## Os01g0502700 – Probable histone H2A.5, Oryza sativa [Q94E96]

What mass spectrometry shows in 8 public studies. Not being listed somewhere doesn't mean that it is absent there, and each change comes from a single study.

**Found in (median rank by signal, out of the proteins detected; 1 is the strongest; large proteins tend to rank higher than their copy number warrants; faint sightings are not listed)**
seed  no. 550 of 6000 (1 study)
leaf  no. 510 of 4500 (6 studies, 81 to 1900)
seedling  no. 820 of 4200 (1 study)
anther  no. 1000 of 1700 (1 study)
leaf (Oryza sativa with Magnaporthe oryzae)  no. 1500 of 2300 (1 study)

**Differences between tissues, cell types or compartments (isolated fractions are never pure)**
Oryza sativa; seed vs leaf: 4.6× higher (n=3)